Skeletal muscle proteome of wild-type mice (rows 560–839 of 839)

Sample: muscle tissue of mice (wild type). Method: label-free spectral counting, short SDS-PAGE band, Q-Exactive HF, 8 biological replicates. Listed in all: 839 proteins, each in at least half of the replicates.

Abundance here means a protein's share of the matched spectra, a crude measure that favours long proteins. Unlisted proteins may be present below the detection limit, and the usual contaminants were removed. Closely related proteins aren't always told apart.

- Trpc2 [Q9R244]; 58 ppm
- Ca2 [P00920]; 58 ppm
- Rpl10a [P53026]; 58 ppm
- Stt3b [Q3TDQ1]; 58 ppm
- Psmd4 [O35226]; 58 ppm
- Adh1 [P00329]; 58 ppm
- Igha [A0A0A6YXW6]; 58 ppm
- Rps23 [P62267]; 58 ppm
- Vapb [Q9QY76]; 58 ppm
- Flnb [Q80X90]; 58 ppm
- Cdc42 [P60766]; 58 ppm
- H1-2 [P15864]; 57 ppm
- Psmc6 [P62334]; 57 ppm
- Ppp2ca [P63330]; 57 ppm
- Mccc1 [Q99MR8]; 57 ppm
- Cops2 [P61202]; 57 ppm
- Cops7a [Q9CZ04]; 57 ppm
- Actn1 [Q7TPR4]; 57 ppm
- Cars1 [Q9ER72]; 57 ppm
- Mapk1 [P63085]; 57 ppm
- Ehd1 [Q9WVK4]; 57 ppm
- Acot13 [Q9CQR4]; 57 ppm
- Rpl13a [P19253]; 57 ppm
- Uso1 [Q9Z1Z0]; 57 ppm
- Gpd1l [Q3ULJ0]; 56 ppm
- Mtatp8 [P03930]; 52 ppm
- Rpl11 [Q9CXW4]; 52 ppm
- Cfl1 [P18760]; 52 ppm
- Syncrip [Q7TMK9]; 52 ppm
- Cops4 [O88544]; 52 ppm
- Plcd4 [Q8K3R3]; 51 ppm
- Strap [Q9Z1Z2]; 51 ppm
- Pdcd6ip [Q9WU78]; 51 ppm
- Pdk2 [Q9JK42]; 51 ppm
- Rps10 [P63325]; 51 ppm
- Rps3a [P97351]; 51 ppm
- Gpt [Q8QZR5]; 51 ppm
- Myh15 [E9Q264]; 51 ppm
- Ywhab [Q9CQV8]; 51 ppm
- Rps11 [P62281]; 51 ppm
- Pccb [Q99MN9]; 51 ppm
- Ppid [Q9CR16]; 51 ppm
- Sdhd [Q9CXV1]; 51 ppm
- Dtna [Q9D2N4]; 51 ppm
- Lta4h [P24527]; 51 ppm
- Sgca [P82350]; 51 ppm
- Col1a1 [P11087]; 51 ppm
- Eif3c [Q8R1B4]; 51 ppm
- Fis1 [Q9CQ92]; 51 ppm
- Sfpq [Q8VIJ6]; 50 ppm
- Gm6793 [B2RXM2]; 50 ppm
- Rps13 [P62301]; 50 ppm
- Pdp1 [Q3UV70]; 50 ppm
- Iars1 [Q8BU30]; 46 ppm
- Acot2 [Q9QYR9]; 46 ppm
- Smox [Q99K82]; 46 ppm
- Scn4a [Q9ER60]; 45 ppm
- Myo18a [Q9JMH9]; 45 ppm
- Psmd11 [Q8BG32]; 45 ppm
- Ankrd2 [Q9WV06]; 45 ppm
- Ube2v1 [Q9CZY3]; 45 ppm
- Ddx1 [Q91VR5]; 45 ppm
- Acsl3 [Q9CZW4]; 45 ppm
- Fermt2 [Q8CIB5]; 45 ppm
- Bpgm [P15327]; 45 ppm
- Psma5 [Q9Z2U1]; 45 ppm
- Psmc1 [P62192]; 45 ppm
- Col6a1 [Q04857]; 45 ppm
- Prkdc [P97313]; 45 ppm
- Fundc2 [Q9D6K8]; 45 ppm
- Nt5c3a [Q9D020]; 45 ppm
- Ybx3 [Q9JKB3]; 45 ppm
- Psmb7 [P70195]; 45 ppm
- Kars1 [Q99MN1]; 45 ppm
- Apeh [Q8R146]; 45 ppm
- Dhx34 [Q9DBV3]; 45 ppm
- Bcap31 [Q61335]; 45 ppm
- Serbp1 [Q9CY58]; 45 ppm
- Calm1 [P0DP26]; 44 ppm
- Cul1 [Q9WTX6]; 44 ppm
- Cav1 [P49817]; 44 ppm
- Hdhd2 [Q3UGR5]; 44 ppm
- Oxsr1 [Q6P9R2]; 44 ppm
- Mpst [Q99J99]; 44 ppm
- Qars1 [Q8BML9]; 44 ppm
- Kpna3 [O35344]; 44 ppm
- Afg3l2 [Q8JZQ2]; 44 ppm
- Col14a1 [Q80X19]; 44 ppm
- Tigar [Q8BZA9]; 39 ppm
- Esd [Q9R0P3]; 39 ppm
- Nars1 [Q8BP47]; 39 ppm
- Mavs [Q8VCF0]; 39 ppm
- Rpl26 [P61255]; 39 ppm
- Ighg2c [F6TQW2]; 39 ppm
- Eif2s1 [Q6ZWX6]; 39 ppm
- Lamb1 [P02469]; 39 ppm
- Tmed10 [Q9D1D4]; 39 ppm
- Mlec [Q6ZQI3]; 39 ppm
- Tpm3 [P21107]; 39 ppm
- Gstm5 [P48774]; 39 ppm
- Gps1 [Q99LD4]; 39 ppm
- Pa2g4 [P50580]; 39 ppm
- Pcbp2 [Q61990]; 39 ppm
- Ndufv2 [Q9D6J6]; 39 ppm
- Crot [Q9DC50]; 38 ppm
- Psmc5 [P62196]; 38 ppm
- Rps20 [P60867]; 38 ppm
- Plg [P20918]; 38 ppm
- Rps6ka3 [P18654]; 38 ppm
- Grhpr [Q91Z53]; 38 ppm
- Farsb [Q9WUA2]; 38 ppm
- Psmd6 [Q99JI4]; 38 ppm
- Hdlbp [Q8VDJ3]; 38 ppm
- Canx [P35564]; 38 ppm
- F13a1 [Q8BH61]; 38 ppm
- Rap1a [P62835]; 38 ppm
- Tppp3 [Q9CRB6]; 38 ppm
- Mtco1 [P00397]; 38 ppm
- Fam162a [Q9D6U8]; 38 ppm
- Dusp3 [Q9D7X3]; 38 ppm
- Apoh [Q01339]; 38 ppm
- Hibadh [Q99L13]; 38 ppm
- Sgcg [P82348]; 38 ppm
- Cand1 [Q6ZQ38]; 38 ppm
- Rab7a [P51150]; 38 ppm
- Cav3 [P51637]; 38 ppm
- Ttr [P07309]; 38 ppm
- Ppm1a [P49443]; 38 ppm
- Myo1c [Q9WTI7]; 38 ppm
- Rpl9 [P51410]; 38 ppm
- Tnxb [A0A5F8MPH8]; 38 ppm
- Ppp1r12b [Q8BG95]; 38 ppm
- Psma4 [Q9R1P0]; 38 ppm
- Rhoa [Q9QUI0]; 37 ppm
- Tuba1b [P05213]; 37 ppm
- Atp5mj [P56379]; 33 ppm
- Aimp2 [Q8R010]; 33 ppm
- Lars1 [Q8BMJ2]; 32 ppm
- Xirp1 [O70373]; 32 ppm
- Mpo [P11247]; 32 ppm
- Pafah1b1 [P63005]; 32 ppm
- Eci2 [Q9WUR2]; 32 ppm
- Fmod [P50608]; 32 ppm
- Erc1 [Q99MI1]; 32 ppm
- Fbn1 [Q61554]; 32 ppm
- Snd1 [Q78PY7]; 32 ppm
- Oat [P29758]; 32 ppm
- Ndufa4 [Q62425]; 32 ppm
- Ktn1 [Q61595]; 32 ppm
- Gphn [Q8BUV3]; 32 ppm
- Coq3 [Q8BMS4]; 32 ppm
- Ndufa11 [Q9D8B4]; 32 ppm
- Smyd2 [Q8R5A0]; 32 ppm
- Txlnb [Q8VBT1]; 32 ppm
- Gfm1 [Q8K0D5]; 32 ppm
- Abcb4 [P21440]; 32 ppm
- Synpo2l [Q8BWB1]; 32 ppm
- Eef1b [O70251]; 32 ppm
- Hibch [Q8QZS1]; 32 ppm
- Phpt1 [Q9DAK9]; 32 ppm
- Txnrd1 [Q9JMH6]; 32 ppm
- Psma7 [Q9Z2U0]; 32 ppm
- Pcbp1 [P60335]; 32 ppm
- Stbd1 [Q8C7E7]; 32 ppm
- Vwa5a [Q99KC8]; 32 ppm
- Prep [Q9QUR6]; 32 ppm
- Col6a6 [Q8C6K9]; 32 ppm
- Rps25 [P62852]; 32 ppm
- Ryr2 [E9Q401]; 32 ppm
- Napa [Q9DB05]; 32 ppm
- Slc41a3 [Q921R8]; 31 ppm
- Ighg2b [P01867]; 31 ppm
- Gsto1 [O09131]; 31 ppm
- Ehd4 [Q9EQP2]; 31 ppm
- G3bp1 [P97855]; 31 ppm
- Cndp2 [Q9D1A2]; 31 ppm
- Acadsb [Q9DBL1]; 31 ppm
- Lamc1 [P02468]; 31 ppm
- Acad8 [Q9D7B6]; 31 ppm
- Pmpca [Q9DC61]; 26 ppm
- Nedd4 [P46935]; 26 ppm
- Slc16a1 [P53986]; 26 ppm
- Ank3 [G5E8K5]; 26 ppm
- Pld1 [Q9Z280]; 26 ppm
- Prps1 [Q9D7G0]; 26 ppm
- Sar1a [P36536]; 26 ppm
- Eif2s2 [Q99L45]; 26 ppm
- Vwa8 [Q8CC88]; 26 ppm
- Dag1 [Q62165]; 26 ppm
- Coq10a [E9Q3H6]; 26 ppm
- Atp6v1a [P50516]; 26 ppm
- Sec23a [Q01405]; 26 ppm
- Slc37a4 [A0A1L1SUI3]; 26 ppm
- Trim54 [Q9ERP3]; 26 ppm
- Hnrnpab [Q99020]; 26 ppm
- Sacm1l [Q9EP69]; 26 ppm
- Pcmt1 [P23506]; 26 ppm
- Myo5a [Q99104]; 26 ppm
- Tmx2 [Q9D710]; 26 ppm
- Pmpcb [Q9CXT8]; 26 ppm
- Psmd7 [P26516]; 25 ppm
- Ap2b1 [Q9DBG3]; 25 ppm
- Fhad1 [A6PWD2]; 25 ppm
- Endog [O08600]; 25 ppm
- Synm [Q70IV5]; 25 ppm
- Cnbp [P53996]; 25 ppm
- Fth1 [P09528]; 25 ppm
- Nutf2 [P61971]; 25 ppm
- Psma6 [Q9QUM9]; 25 ppm
- Hnrnpa1 [P49312]; 25 ppm
- Rasgrf1 [P27671]; 25 ppm
- Mat2a [Q3THS6]; 25 ppm
- Dnpep [Q9Z2W0]; 25 ppm
- Pfkfb1 [P70266]; 25 ppm
- Gpt2 [Q8BGT5]; 25 ppm
- Ran [P62827]; 25 ppm
- Cul2 [Q9D4H8]; 25 ppm
- Cd47 [Q61735]; 25 ppm
- Rps8 [P62242]; 25 ppm
- Smchd1 [Q6P5D8]; 25 ppm
- Wdr19 [Q3UGF1]; 20 ppm
- Usp9x [P70398]; 20 ppm
- Ctsd [P18242]; 20 ppm
- Rpl36 [P47964]; 20 ppm
- Ociad1 [Q9CRD0]; 20 ppm
- Rab2a [P53994]; 20 ppm
- Dpp3 [Q99KK7]; 19 ppm
- Lcp1 [Q61233]; 19 ppm
- Nipbl [Q6KCD5]; 19 ppm
- Bag3 [Q9JLV1]; 19 ppm
- Ncor2 [Q9WU42]; 19 ppm
- Ap2m1 [P84091]; 19 ppm
- Tln2 [Q71LX4]; 19 ppm
- Apool [Q78IK4]; 19 ppm
- Ipo7 [Q9EPL8]; 19 ppm
- Hsph1 [Q61699]; 19 ppm
- Ckb [Q04447]; 19 ppm
- Slc25a20 [Q9Z2Z6]; 19 ppm
- Ap1b1 [O35643]; 19 ppm
- Txnl1 [Q8CDN6]; 19 ppm
- Maob [Q8BW75]; 19 ppm
- Gnb2 [P62880]; 19 ppm
- Igkc [P01837]; 19 ppm
- Erp44 [Q9D1Q6]; 19 ppm
- Mfn1 [Q811U4]; 19 ppm
- Mccc2 [Q3ULD5]; 19 ppm
- Setd7 [Q8VHL1]; 19 ppm
- Trpc6 [Q61143]; 19 ppm
- Thoc2l [E9Q5E2]; 19 ppm
- Eif2s3x [Q9Z0N1]; 19 ppm
- Bckdha [P50136]; 19 ppm
- Fsd2 [Q8BZ52]; 19 ppm
- Adrm1 [Q9JKV1]; 19 ppm
- Pitpna [P53810]; 19 ppm
- Rttn [Q8R4Y8]; 19 ppm
- Fkbp3 [Q62446]; 19 ppm
- Plpbp [Q9Z2Y8]; 19 ppm
- Aqp1 [Q02013]; 19 ppm
- Rpl35a [O55142]; 19 ppm
- Brip1 [Q5SXJ3]; 19 ppm
- Orm1 [Q60590]; 19 ppm
- Osbp [Q3B7Z2]; 19 ppm
- Aldh7a1 [Q9DBF1]; 19 ppm
- Srpra [Q9DBG7]; 19 ppm
- Rps7 [P62082]; 19 ppm
- Rpl30 [P62889]; 19 ppm
- Ube2d3 [P61079]; 19 ppm
- Gspt1 [Q8R050]; 19 ppm
- Nin [Q61043]; 19 ppm
- Cd36 [Q08857]; 19 ppm
- Fus [P56959]; 19 ppm
- Col12a1 [Q60847]; 19 ppm
- Eif2a [Q8BJW6]; 19 ppm
- Atr [Q9JKK8]; 19 ppm
- Ide [Q9JHR7]; 19 ppm
- Akr1a1 [Q9JII6]; 19 ppm
- Stt3a [P46978]; 19 ppm
- Anxa1 [P10107]; 19 ppm
- Myh7b [A2AQP0]; 19 ppm
- Q8VE95, UPF0598 protein C8orf82 homolog; 19 ppm